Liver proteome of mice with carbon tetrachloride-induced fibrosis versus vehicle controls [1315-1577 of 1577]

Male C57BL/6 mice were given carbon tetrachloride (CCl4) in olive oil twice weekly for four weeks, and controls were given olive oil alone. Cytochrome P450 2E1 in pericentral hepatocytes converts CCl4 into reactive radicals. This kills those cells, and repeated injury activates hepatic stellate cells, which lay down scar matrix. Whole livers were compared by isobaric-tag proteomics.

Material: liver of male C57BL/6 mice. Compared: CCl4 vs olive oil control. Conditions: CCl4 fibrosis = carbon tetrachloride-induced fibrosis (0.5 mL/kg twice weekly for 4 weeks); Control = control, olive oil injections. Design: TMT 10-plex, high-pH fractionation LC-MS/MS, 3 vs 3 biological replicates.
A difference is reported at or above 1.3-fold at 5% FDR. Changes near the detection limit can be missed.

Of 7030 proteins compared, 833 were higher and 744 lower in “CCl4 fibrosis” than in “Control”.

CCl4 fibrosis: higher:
- Slc40a1 Ferroportin: 1.4-fold, 3/3 agree
- Prmt1 Protein arginine N-methyltransferase 1: 1.4-fold, 3/3 agree
- Lrrc8d Volume-regulated anion channel subunit LRRC8D: 1.4-fold, 3/3 agree
- Xrcc4 DNA repair protein XRCC4: 1.4-fold, 3/3 agree
- Tbc1d2b TBC1 domain family member 2B: 1.4-fold, 3/3 agree
- Sp100 Nuclear autoantigen Sp-100: 1.4-fold, 3/3 agree
- Riok1 Serine/threonine-protein kinase RIO1: 1.4-fold, 3/3 agree
- Cep41 Centrosomal protein of 41 kDa: 1.4-fold, 3/3 agree
- Pgm2 Phosphopentomutase: 1.4-fold, 3/3 agree
- Irf9 Interferon regulatory factor 9: 1.4-fold, 3/3 agree
- Phc2 Polyhomeotic-like protein 2: 1.4-fold, 3/3 agree
- Igsf8 Immunoglobulin superfamily member 8: 1.4-fold, 3/3 agree
- Vasp Vasodilator-stimulated phosphoprotein: 1.4-fold, 3/3 agree
- Xaf1 XIAP-associated factor 1: 1.4-fold, 3/3 agree
- Aaas Aladin: 1.4-fold, 3/3 agree
- Capn2 Calpain-2 catalytic subunit: 1.4-fold, 3/3 agree
- Akr1c18 Aldo-keto reductase family 1 member C18: 1.4-fold, 3/3 agree
- Sdcbp Syntenin-1: 1.4-fold, 3/3 agree
- Poglut2 Protein O-glucosyltransferase 2: 1.4-fold, 3/3 agree
- Eif2ak3 Eukaryotic translation initiation factor 2-alpha kinase 3: 1.4-fold, 3/3 agree
- Sowahb Ankyrin repeat domain-containing protein SOWAHB: 1.4-fold, 3/3 agree
- Vps54 Vacuolar protein sorting-associated protein 54: 1.4-fold, 3/3 agree
- Eif6 Eukaryotic translation initiation factor 6: 1.4-fold, 3/3 agree
- Rhog Rho-related GTP-binding protein RhoG: 1.4-fold, 3/3 agree
- Fundc2 FUN14 domain-containing protein 2: 1.4-fold, 3/3 agree
- Dek Protein DEK: 1.4-fold, 3/3 agree
- Dhdds Dehydrodolichyl diphosphate synthase complex subunit Dhdds: 1.4-fold, 3/3 agree
- Pxdn Peroxidasin homolog: 1.4-fold, 3/3 agree
- Nfya Nuclear transcription factor Y subunit alpha: 1.4-fold, 3/3 agree
- Rps27a/Ubb/Ubc Ubiquitin-ribosomal protein eS31 fusion protein: 1.4-fold, 3/3 agree
- C3 Complement C3: 1.4-fold, 3/3 agree
- Acyp2 Acylphosphatase-2: 1.4-fold, 3/3 agree
- Cc2d1b Coiled-coil and C2 domain-containing protein 1B: 1.4-fold, 3/3 agree
- F2r Proteinase-activated receptor 1: 1.4-fold, 3/3 agree
- Msn Moesin: 1.4-fold, 3/3 agree
- Fth1 Ferritin heavy chain: 1.4-fold, 3/3 agree
- Grn Progranulin: 1.4-fold, 3/3 agree
- Q9CWU4 UPF0690 protein C1orf52 homolog: 1.4-fold, 3/3 agree
- Plekha1 Pleckstrin homology domain-containing family A member 1: 1.4-fold, 3/3 agree
- Dck Deoxycytidine kinase: 1.4-fold, 3/3 agree
- Camk1d Calcium/calmodulin-dependent protein kinase type 1D: 1.4-fold, 3/3 agree
- Slc35f6 Solute carrier family 35 member F6: 1.4-fold, 3/3 agree
- Psap Prosaposin: 1.4-fold, 3/3 agree
- Ets1 Protein C-ets-1: 1.4-fold, 3/3 agree
- Lcp1 Plastin-2: 1.4-fold, 3/3 agree
- Mapkapk3 MAP kinase-activated protein kinase 3: 1.4-fold, 3/3 agree
- Rell1 RELT-like protein 1: 1.4-fold, 3/3 agree
- Khdrbs1 KH domain-containing, RNA-binding, signal transduction-associated protein 1: 1.4-fold, 3/3 agree
- Rhpn2 Rhophilin-2: 1.4-fold, 3/3 agree
- F5 Coagulation factor V: 1.4-fold, 3/3 agree
- Map7d1 MAP7 domain-containing protein 1: 1.4-fold, 3/3 agree
- Cst3 Cystatin-C: 1.4-fold, 3/3 agree
- Rad9a Cell cycle checkpoint control protein RAD9A: 1.4-fold, 3/3 agree
- Rcn2 Reticulocalbin-2: 1.4-fold, 3/3 agree
- Igf2bp2 Insulin-like growth factor 2 mRNA-binding protein 2: 1.3-fold, 3/3 agree
- Brd3 Bromodomain-containing protein 3: 1.3-fold, 3/3 agree
- Pip4p2 Type 2 phosphatidylinositol 4,5-bisphosphate 4-phosphatase: 1.3-fold, 3/3 agree
- Shc1 SHC-transforming protein 1: 1.3-fold, 3/3 agree
- Bax Apoptosis regulator BAX: 1.3-fold, 3/3 agree
- Ctsb Cathepsin B: 1.3-fold, 3/3 agree
- Galnt7 N-acetylgalactosaminyltransferase 7: 1.3-fold, 3/3 agree
- Reck Reversion-inducing cysteine-rich protein with Kazal motifs: 1.3-fold, 3/3 agree
- Pspc1 Paraspeckle component 1: 1.3-fold, 3/3 agree
- Cfh Complement factor H: 1.3-fold, 3/3 agree
- Pld3 5'-3' exonuclease PLD3: 1.3-fold, 3/3 agree
- Polr1f DNA-directed RNA polymerase I subunit RPA43: 1.3-fold, 3/3 agree
- Pbdc1 Protein PBDC1: 1.3-fold, 3/3 agree
- Ankrd13a Ankyrin repeat domain-containing protein 13A: 1.3-fold, 3/3 agree
- Gc Vitamin D-binding protein: 1.3-fold, 3/3 agree
- Sae1 SUMO-activating enzyme subunit 1: 1.3-fold, 3/3 agree
- Upp1 Uridine phosphorylase 1: 1.3-fold, 3/3 agree
- Sin3b Paired amphipathic helix protein Sin3b: 1.3-fold, 3/3 agree
- Ranbp1 Ran-specific GTPase-activating protein: 1.3-fold, 3/3 agree
- Parp2 Poly [ADP-ribose] polymerase 2: 1.3-fold, 3/3 agree
- Gmfg Glia maturation factor gamma: 1.3-fold, 3/3 agree
- Rfc1 Replication factor C subunit 1: 1.3-fold, 3/3 agree
- Septin11 Septin-11: 1.3-fold, 3/3 agree
- Adam9 Disintegrin and metalloproteinase domain-containing protein 9: 1.3-fold, 3/3 agree
- Dnajc8 DnaJ homolog subfamily C member 8: 1.3-fold, 3/3 agree
- Rab23 Ras-related protein Rab-23: 1.3-fold, 3/3 agree
- Apom Apolipoprotein M: 1.3-fold, 3/3 agree
- Uevld Ubiquitin-conjugating enzyme E2 variant 3: 1.3-fold, 3/3 agree
- Hmgb3 High mobility group protein B3: 1.3-fold, 3/3 agree
- Galnt1 Polypeptide N-acetylgalactosaminyltransferase 1: 1.3-fold, 3/3 agree
- Ftl1 Ferritin light chain 1: 1.3-fold, 3/3 agree
- Mre11 Double-strand break repair protein MRE11: 1.3-fold, 3/3 agree
- Actn1 Alpha-actinin-1: 1.3-fold, 3/3 agree
- Naip2/Naip1 Baculoviral IAP repeat-containing protein 1b: 1.3-fold, 3/3 agree
- Fgd5 FYVE, RhoGEF and PH domain-containing protein 5: 1.3-fold, 3/3 agree
- Skap2 Src kinase-associated phosphoprotein 2: 1.3-fold, 3/3 agree
- Atp8a1 Phospholipid-transporting ATPase IA: 1.3-fold, 3/3 agree
- Cd151 CD151 antigen: 1.3-fold, 3/3 agree
- Zeb2 Zinc finger E-box-binding homeobox 2: 1.3-fold, 3/3 agree
- Med10 Mediator of RNA polymerase II transcription subunit 10: 1.3-fold, 3/3 agree
- Tcea1 Transcription elongation factor A protein 1: 1.3-fold, 3/3 agree
- Degs1 Sphingolipid delta(4)-desaturase DES1: 1.3-fold, 3/3 agree
- Mapk3 Mitogen-activated protein kinase 3: 1.3-fold, 3/3 agree
- Gbp2 Guanylate-binding protein 2: 1.3-fold, 3/3 agree
- Kpna2 Importin subunit alpha-1: 1.3-fold, 3/3 agree
- Tfe3 Transcription factor E3: 1.3-fold, 3/3 agree
- Srd5a3 Polyprenal reductase: 1.3-fold, 3/3 agree
- Chmp4b Charged multivesicular body protein 4b: 1.3-fold, 3/3 agree
- Rock2 Rho-associated protein kinase 2: 1.3-fold, 3/3 agree
- Cuedc2 CUE domain-containing protein 2: 1.3-fold, 3/3 agree
- Pgd 6-phosphogluconate dehydrogenase, decarboxylating: 1.3-fold, 3/3 agree
- Marf1 Meiosis regulator and mRNA stability factor 1: 1.3-fold, 3/3 agree
- Ano10 Anoctamin-10: 1.3-fold, 3/3 agree
- Rel Proto-oncogene c-Rel: 1.3-fold, 3/3 agree
- Septin8 Septin-8: 1.3-fold, 3/3 agree
- Gpc6 Glypican-6: 1.3-fold, 3/3 agree
- Phax Phosphorylated adapter RNA export protein: 1.3-fold, 3/3 agree
- Edem1 ER degradation-enhancing alpha-mannosidase-like protein 1: 1.3-fold, 3/3 agree
- Prnp Major prion protein: 1.3-fold, 3/3 agree
- Q3UE31 Uncharacterized protein KIAA0930 homolog: 1.3-fold, 3/3 agree
- Gmds GDP-mannose 4,6 dehydratase: 1.3-fold, 3/3 agree
- Ubxn2a UBX domain-containing protein 2A: 1.3-fold, 3/3 agree
- Ifi203 Interferon-activable protein 203: 1.3-fold, 3/3 agree
- Frmpd1 FERM and PDZ domain-containing protein 1: 1.3-fold, 3/3 agree
- Gss Glutathione synthetase: 1.3-fold, 3/3 agree
- Mgme1 Mitochondrial genome maintenance exonuclease 1: 1.3-fold, 3/3 agree
- Atp7a Copper-transporting ATPase 1: 1.3-fold, 3/3 agree
- Nab2 NGFI-A-binding protein 2: 1.3-fold, 3/3 agree
- Smarce1 SWI/SNF-related matrix-associated actin-dependent regulator of chromatin subfamily E member 1: 1.3-fold, 3/3 agree
- Hip1 Huntingtin-interacting protein 1: 1.3-fold, 3/3 agree
- Fam3c Protein FAM3C: 1.3-fold, 3/3 agree
- Tm6sf2 Transmembrane 6 superfamily member 2: 1.3-fold, 3/3 agree
- Arhgef5 Rho guanine nucleotide exchange factor 5: 1.3-fold, 3/3 agree
- Adprh ADP-ribosylhydrolase ARH1: 1.3-fold, 3/3 agree
- Yrdc Threonylcarbamoyl-AMP synthase: 1.3-fold, 3/3 agree
- Sptlc1 Serine palmitoyltransferase 1: 1.3-fold, 3/3 agree
- Map1s Microtubule-associated protein 1S: 1.3-fold, 3/3 agree
- Septin7 Septin-7: 1.3-fold, 3/3 agree
- Akr1b8 Aldose reductase-related protein 2: 1.3-fold, 3/3 agree
- Stom Stomatin: 1.3-fold, 3/3 agree
- Colgalt1 Procollagen galactosyltransferase 1: 1.3-fold, 3/3 agree
- Calu Calumenin: 1.3-fold, 3/3 agree
- Hnrnpab Heterogeneous nuclear ribonucleoprotein A/B: 1.3-fold, 3/3 agree
- Apaf1 Apoptotic protease-activating factor 1: 1.3-fold, 3/3 agree
- Inpp5d Phosphatidylinositol 3,4,5-trisphosphate 5-phosphatase 1: 1.3-fold, 3/3 agree
- Banf1 Barrier-to-autointegration factor: 1.3-fold, 3/3 agree
- Glipr2 Golgi-associated plant pathogenesis-related protein 1: 1.3-fold, 3/3 agree
- Pdlim4 PDZ and LIM domain protein 4: 1.3-fold, 3/3 agree
- Tfrc Transferrin receptor protein 1: 1.3-fold, 3/3 agree
- Smarcad1 SWI/SNF-related matrix-associated actin-dependent regulator of chromatin subfamily A containing DEAD/H box 1: 1.3-fold, 3/3 agree
- Rbfox2/Rbfox1/Rbfox3 RNA binding protein fox-1 homolog 2: 1.3-fold, 3/3 agree
- Xpo5 Exportin-5: 1.3-fold, 3/3 agree
- Slc39a14 Metal cation symporter ZIP14: 1.3-fold, 3/3 agree
- Cdc16 Cell division cycle protein 16 homolog: 1.3-fold, 3/3 agree
- Pik3ap1 Phosphoinositide 3-kinase adapter protein 1: 1.3-fold, 3/3 agree
- Itih2 Inter-alpha-trypsin inhibitor heavy chain H2: 1.3-fold, 3/3 agree
- Ppp1cc Serine/threonine-protein phosphatase PP1-gamma catalytic subunit: 1.3-fold, 3/3 agree
- Arpp19 cAMP-regulated phosphoprotein 19: 1.3-fold, 3/3 agree
- Fabp4 Fatty acid-binding protein, adipocyte: 1.3-fold, 3/3 agree
- Arf4 ADP-ribosylation factor 4: 1.3-fold, 3/3 agree
- Ecm1 Extracellular matrix protein 1: 1.3-fold, 3/3 agree
- Arhgap1 Rho GTPase-activating protein 1: 1.3-fold, 3/3 agree
- Bcat2 Branched-chain-amino-acid aminotransferase, mitochondrial: 1.3-fold, 3/3 agree
- Parp1 Poly [ADP-ribose] polymerase 1: 1.3-fold, 3/3 agree
- Csf1r Macrophage colony-stimulating factor 1 receptor: 1.3-fold, 3/3 agree
- Hsd17b13 17-beta-hydroxysteroid dehydrogenase 13: 1.3-fold, 3/3 agree
- Agrn Agrin: 1.3-fold, 3/3 agree
- Glce D-glucuronyl C5-epimerase: 1.3-fold, 3/3 agree
- Dab2 Disabled homolog 2: 1.3-fold, 3/3 agree
- Irak1 Interleukin-1 receptor-associated kinase 1: 1.3-fold, 3/3 agree
- Lpcat1 Lysophosphatidylcholine acyltransferase 1: 1.3-fold, 3/3 agree
- Mfsd1 Lysosomal dipeptide transporter MFSD1: 1.3-fold, 3/3 agree
- Uba2 SUMO-activating enzyme subunit 2: 1.3-fold, 3/3 agree
- Cyp26a1 Cytochrome P450 26A1: 1.3-fold, 3/3 agree
- Renbp N-acylglucosamine 2-epimerase: 1.3-fold, 3/3 agree
- Fam50a Protein FAM50A: 1.3-fold, 3/3 agree
- Gbp3 Guanylate-binding protein 3: 1.3-fold, 3/3 agree
- Nkap NF-kappa-B-activating protein: 1.3-fold, 3/3 agree
- Ubap2 Ubiquitin-associated protein 2: 1.3-fold, 3/3 agree
- Cpd Carboxypeptidase D: 1.3-fold, 3/3 agree
- Ipo5 Importin-5: 1.3-fold, 3/3 agree
- Map3k20 Mitogen-activated protein kinase kinase kinase 20: 1.3-fold, 3/3 agree

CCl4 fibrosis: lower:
- Acy1 Aminoacylase-1: 1.3-fold, 3/3 agree
- Rbm47 RNA-binding protein 47: 1.3-fold, 3/3 agree
- Hadh Hydroxyacyl-coenzyme A dehydrogenase, mitochondrial: 1.3-fold, 3/3 agree
- Dcaf11 DDB1- and CUL4-associated factor 11: 1.3-fold, 3/3 agree
- Dcun1d2 DCN1-like protein 2: 1.3-fold, 3/3 agree
- Hdhd2 Haloacid dehalogenase-like hydrolase domain-containing protein 2: 1.3-fold, 3/3 agree
- Letmd1 LETM1 domain-containing protein 1: 1.3-fold, 3/3 agree
- Atpaf1 ATP synthase mitochondrial F1 complex assembly factor 1: 1.3-fold, 3/3 agree
- Plcxd2 PI-PLC X domain-containing protein 2: 1.3-fold, 3/3 agree
- Irf3 Interferon regulatory factor 3: 1.3-fold, 3/3 agree
- Echs1 Enoyl-CoA hydratase, mitochondrial: 1.3-fold, 3/3 agree
- Rhot1 Mitochondrial Rho GTPase 1: 1.3-fold, 3/3 agree
- Arf6 ADP-ribosylation factor 6: 1.3-fold, 3/3 agree
- Clybl Citramalyl-CoA lyase, mitochondrial: 1.3-fold, 3/3 agree
- Ppip5k1 Inositol hexakisphosphate and diphosphoinositol-pentakisphosphate kinase 1: 1.3-fold, 3/3 agree
- Crybb3 Beta-crystallin B3: 1.3-fold, 3/3 agree
- Uqcrh Cytochrome b-c1 complex subunit 6, mitochondrial: 1.3-fold, 3/3 agree
- Fh Fumarate hydratase, mitochondrial: 1.3-fold, 3/3 agree
- Pebp1 Phosphatidylethanolamine-binding protein 1: 1.3-fold, 3/3 agree
- Hyal1 Hyaluronidase-1: 1.3-fold, 3/3 agree
- Gpat4 Glycerol-3-phosphate acyltransferase 4: 1.3-fold, 3/3 agree
- Ttc38 Tetratricopeptide repeat protein 38: 1.3-fold, 3/3 agree
- Gpt Alanine aminotransferase 1: 1.3-fold, 3/3 agree
- Ptgr2 Prostaglandin reductase 2: 1.3-fold, 3/3 agree
- Pcbd2 Pterin-4-alpha-carbinolamine dehydratase 2: 1.3-fold, 3/3 agree
- Uqcrc2 Cytochrome b-c1 complex subunit 2, mitochondrial: 1.3-fold, 3/3 agree
- Napsa Napsin-A: 1.3-fold, 3/3 agree
- A1cf APOBEC1 complementation factor: 1.3-fold, 3/3 agree
- Gne Bifunctional UDP-N-acetylglucosamine 2-epimerase/N-acetylmannosamine kinase: 1.3-fold, 3/3 agree
- Aldh5a1 Succinate-semialdehyde dehydrogenase, mitochondrial: 1.3-fold, 3/3 agree
- Tpd52l1 Tumor protein D53: 1.3-fold, 3/3 agree
- Dynll2 Dynein light chain 2, cytoplasmic: 1.3-fold, 3/3 agree
- Stk38l Serine/threonine-protein kinase 38-like: 1.3-fold, 3/3 agree
- Igfals Insulin-like growth factor-binding protein complex acid labile subunit: 1.3-fold, 3/3 agree
- Timm10 Mitochondrial import inner membrane translocase subunit Tim10: 1.3-fold, 3/3 agree
- Them4 Acyl-coenzyme A thioesterase THEM4: 1.3-fold, 3/3 agree
- Gck Hexokinase-4: 1.3-fold, 3/3 agree
- Cyp2c70 Cytochrome P450 2C70: 1.3-fold, 3/3 agree
- Epm2aip1 EPM2A-interacting protein 1: 1.3-fold, 3/3 agree
- Nolc1 Nucleolar and coiled-body phosphoprotein 1: 1.3-fold, 3/3 agree
- Tmem208 Transmembrane protein 208: 1.3-fold, 3/3 agree
- Gar1 H/ACA ribonucleoprotein complex subunit 1: 1.3-fold, 3/3 agree
- Ehd3 EH domain-containing protein 3: 1.3-fold, 3/3 agree
- Fbxo21 F-box only protein 21: 1.3-fold, 3/3 agree
- Khk Ketohexokinase: 1.3-fold, 3/3 agree
- Ndufb3 NADH dehydrogenase [ubiquinone] 1 beta subcomplex subunit 3: 1.3-fold, 3/3 agree
- Tns2 Tensin-2: 1.3-fold, 3/3 agree
- Usp45 Ubiquitin carboxyl-terminal hydrolase 45: 1.3-fold, 3/3 agree
- Phb2 Prohibitin-2: 1.3-fold, 3/3 agree
- Tnk2 Activated CDC42 kinase 1: 1.3-fold, 3/3 agree
- Hspa1b/Hspa1a Heat shock 70 kDa protein 1B: 1.3-fold, 3/3 agree
- Ndufs8 NADH dehydrogenase [ubiquinone] iron-sulfur protein 8, mitochondrial: 1.3-fold, 3/3 agree
- Thnsl1 Threonine synthase-like 1: 1.3-fold, 3/3 agree
- Cyb5a Cytochrome b5: 1.3-fold, 3/3 agree
- Coq6 Ubiquinone biosynthesis monooxygenase COQ6, mitochondrial: 1.3-fold, 3/3 agree
- Lin7a Protein lin-7 homolog A: 1.3-fold, 3/3 agree
- Acot13 Acyl-coenzyme A thioesterase 13: 1.3-fold, 3/3 agree
- Tomm70 Mitochondrial import receptor subunit TOM70: 1.3-fold, 3/3 agree
- Dkc1 H/ACA ribonucleoprotein complex subunit DKC1: 1.3-fold, 3/3 agree
- Fcn1 Ficolin-1: 1.3-fold, 3/3 agree
- Pex5 Peroxisomal targeting signal 1 receptor: 1.3-fold, 3/3 agree
- Cftr Cystic fibrosis transmembrane conductance regulator: 1.3-fold, 3/3 agree
- Sorbs1 Sorbin and SH3 domain-containing protein 1: 1.3-fold, 3/3 agree
- Mtfp1 Mitochondrial fission process protein 1: 1.3-fold, 3/3 agree
- Ttc19 Tetratricopeptide repeat protein 19, mitochondrial: 1.3-fold, 3/3 agree
- Mrpl15 Large ribosomal subunit protein uL15m: 1.3-fold, 3/3 agree
- Slc27a2 Long-chain fatty acid transport protein 2: 1.3-fold, 3/3 agree
- Tom1l1 TOM1-like protein 1: 1.3-fold, 3/3 agree
- Pcyox1 Prenylcysteine oxidase 1: 1.3-fold, 3/3 agree
- Dlg3 Disks large homolog 3: 1.3-fold, 3/3 agree
- Chdh Choline dehydrogenase, mitochondrial: 1.3-fold, 3/3 agree
- Mpdu1 Mannose-P-dolichol utilization defect 1 protein: 1.3-fold, 3/3 agree
- Adprs ADP-ribosylhydrolase ARH3: 1.3-fold, 3/3 agree
- Oxsm 3-oxoacyl-[acyl-carrier-protein] synthase, mitochondrial: 1.3-fold, 3/3 agree
- Asap2 Arf-GAP with SH3 domain, ANK repeat and PH domain-containing protein 2: 1.3-fold, 3/3 agree
- Cps1 Carbamoyl-phosphate synthase [ammonia], mitochondrial: 1.3-fold, 3/3 agree
- Tmem134 Transmembrane protein 134: 1.3-fold, 3/3 agree
- Habp4 Intracellular hyaluronan-binding protein 4: 1.3-fold, 3/3 agree
- Pgls 6-phosphogluconolactonase: 1.3-fold, 3/3 agree
- Cd300lg CMRF35-like molecule 9: 1.3-fold, 3/3 agree
- Cyp3a25 Cytochrome P450 3A25: 1.3-fold, 3/3 agree
- Psme1 Proteasome activator complex subunit 1: 1.3-fold, 3/3 agree
- Fn3krp Ketosamine-3-kinase: 1.3-fold, 3/3 agree
- Bcl2l13 Bcl-2-like protein 13: 1.3-fold, 3/3 agree
- Efnb1 Ephrin-B1: 1.3-fold, 3/3 agree
- Tnnt1 Troponin T, slow skeletal muscle: 1.3-fold, 3/3 agree
- Pgap1 GPI inositol-deacylase: 1.3-fold, 3/3 agree